**CELF3 CUGBP Elav-like family member 3, Homo sapiens**

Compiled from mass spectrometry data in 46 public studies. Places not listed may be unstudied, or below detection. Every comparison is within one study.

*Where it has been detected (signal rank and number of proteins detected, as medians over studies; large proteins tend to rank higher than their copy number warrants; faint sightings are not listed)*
  iPSC-derived dopaminergic neurons; #1400 of 8800 (1 study)
  medulloblastoma; #1400 of 8200 (1 study)
  medulloblastoma tumor; #1500 of 8300 (1 study)
  pancreatic islets; #1500 of 6900 (1 study)
  neurons; #1500 of 5800 (1 study)
  double-positive cells; #1800 of 5800 (1 study)
  NBL-S cells; #1600 of 3900 (1 study)
  NB1 cells; #2600 of 8300 (2 studies, 1300 to 3900)
  dentate gyrus; #2100 of 4900 (1 study)
  induced neurons; #2800 of 7600 (3 studies, 1800 to 4200)
  SH-SY5Y cells; #3200 of 7500 (10 studies, middle half 2600 to 4200)
  iPSC-derived neurons; #3000 of 6800 (4 studies, 1600 to 4000)
  D283 Med cells; #3600 of 9600 (1 study)
  pluripotent stem cell-derived neurons; #2500 of 4100 (1 study)
  pancreatic neuroendocrine neoplasm; #3200 of 7000 (1 study)
  stem cell-derived islets; #2800 of 4700 (1 study)
  iPSC-derived neural cells; #4300 of 8300 (1 study)
  iPSC-derived neuronal cells; #4200 of 7600 (1 study)
  prefrontal cortex; #4800 of 8500 (1 study)
  MAST109 cells; #5000 of 8700 (1 study)
  BE(2)-C cells; #4600 of 7400 (1 study)
  cerebral organoids; #4700 of 7700 (2 studies, 4700 to 4800)
  MCF7 cells; #5100 of 8900 (1 study)
  Merkel cell carcinoma xenograft tumor (Homo sapiens with Mus musculus); #6200 of 11000 (1 study)

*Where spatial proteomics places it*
  nucleus; NCI-H727 cells
  ribosome; iNeurons

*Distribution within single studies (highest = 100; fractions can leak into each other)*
  fractions of neural stem cells: nucleus 100, whole 59, cytosol 35

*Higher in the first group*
  human neural stem cells differentiated in culture for 14 days vs human neural stem cells in culture; 14 days of differentiation (PBS) vs undifferentiated: 2.9× (n=3)
  human IMR-32 neuroblastoma cells stably transduced with shRNA lentivirus; PHLDA1 silencing vs control shRNA: 1.8× (n=5)
  human hiPSC-derived Ngn2-induced neurons vs human hiPSCs; Ngn2-induced neurons (18 days) vs hiPSCs: 16× (n=2)
  human iPSC-derived cells carrying doxycycline-inducible NGN2, cultured feeder-free; day 7 of neuronal induction vs undifferentiated iPSCs: quantified only in Day 7 neurons (n=3)
  human iPSC-derived cells carrying doxycycline-inducible NGN2, cultured feeder-free; day 14 of neuronal induction vs undifferentiated iPSCs: quantified only in Day 14 neurons (n=3)
  human KOLF2.1J iPSCs differentiated into neurons in culture; day 3 of neuronal differentiation vs undifferentiated iPSCs: quantified only in day 3 (n=5)
  human KOLF2.1J iPSCs differentiated into neurons in culture; day 7 of neuronal differentiation vs undifferentiated iPSCs: quantified only in day 7 (n=5)
  human KOLF2.1J iPSCs differentiated into neurons in culture; day 10 of neuronal differentiation vs undifferentiated iPSCs: quantified only in day 10 (n=5)
  human KOLF2.1J iPSCs differentiated into neurons in culture; day 14 of neuronal differentiation vs undifferentiated iPSCs: quantified only in day 14 (n=5); this study has 2 more such comparisons
  human NGN3-inducible iPSC-derived neurons (NGN3m line) differentiated in culture; day 5 vs day 0 of doxycycline-induced NGN3 differentiation: quantified only in Day 5 (n=3)
  human NGN3-inducible iPSC-derived neurons (NGN3m line) differentiated in culture; day 5 vs day 3 of doxycycline-induced NGN3 differentiation: quantified only in Day 5 (n=3)
  human LUHMES cells differentiated towards neurons in culture; day 15 of differentiation vs day 0, wild type: quantified only in WT day 15 (n=3)
  human SH-SY5Y neuroblastoma cells; retinoic acid in 3% FBS for 6 days vs undifferentiated: 1.9× (n=3)
  human SH-SY5Y neuroblastoma cells; retinoic acid then retinoic acid plus TPA in 3% FBS for 6 days vs undifferentiated: 1.8× (n=3)
  human WaGa Merkel cell carcinoma cells; TA shRNA knockdown vs no knockdown, both with doxycycline for 9 days: 2.4× (n=3)
  human WaGa Merkel cell carcinoma cells; TA shRNA knockdown vs wild type (10 days): 3.1× (n=3)

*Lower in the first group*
  human 22Rv1 prostate cancer cells vs human RWPE-1 benign prostate epithelial cells; 22Rv1 prostate cancer cells vs benign RWPE-1 cells, both in MEM: 1.7× (n=3)
  brain organoids derived from human induced pluripotent stem cells; prototypic OROV BeAn infection vs mock: 1.6× (n=3)
  brain organoids derived from human induced pluripotent stem cells; novel reassortant OROV infection vs mock: 1.9× (n=3)
  day-12 induced neurons derived from human H9 embryonic stem cells; ATG12 knockout vs wild type: 1.3× (n=3)
  human LNCaP prostate cancer cells vs human RWPE-1 benign prostate epithelial cells; LNCaP prostate cancer cells vs benign RWPE-1 cells, both in MEM: 2.8× (n=3)
  hSYN1::dTomato-positive cells FACS-sorted from telencephalic organoids grown from human H9 dual reporter stem cells; day 120 vs day 40 in hSYN1::dTomato+ neurons: 2× (n=3)
  human PC3 prostate cancer cells vs human RWPE-1 benign prostate epithelial cells; PC3 prostate cancer cells vs benign RWPE-1 cells, both in MEM: 1.7× (n=3)
  human SH-SY5Y neuroblastoma cells; heterozygous USP7 knockout vs wild type, differentiated: 1.6× (n=3)
  human SH-SY5Y neuroblastoma cells; FT671 vs DMSO, undifferentiated: 1.9× (n=3)
  human WERI-RB1 retinoblastoma cells; etoposide-resistant WERI-ETOR vs parental WERI-RB1: 2.2× (n=5)

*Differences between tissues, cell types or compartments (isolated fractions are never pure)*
  Homo sapiens iPSC-derived cortical neurons; neurites vs somata, wild-type ZNF804A: 2× lower (n=5)
  human neural stem cells; nucleus vs whole cell input: 1.6× higher (n=4)
  human neural stem cells; nucleus vs cytosol: 2.6× higher (n=4)
  Homo sapiens; hSYN1::dTomato+ neurons vs SOX2::EGFP+ progenitors at day 40: 6× higher (n=3)
  Homo sapiens; hSYN1::dTomato+ neurons vs SOX2::EGFP+ progenitors at day 60: 3.1× higher (n=3)
  Homo sapiens; hSYN1::dTomato+ neurons vs SOX2::EGFP+ progenitors at day 90: 2.3× higher (n=3)
  Homo sapiens; hSYN1::dTomato+ neurons vs SOX2::EGFP+ progenitors at day 120: 1.9× higher (n=3)
  Homo sapiens; islets vs exocrine tissue, non-pregnant: 7.3× higher (n=6)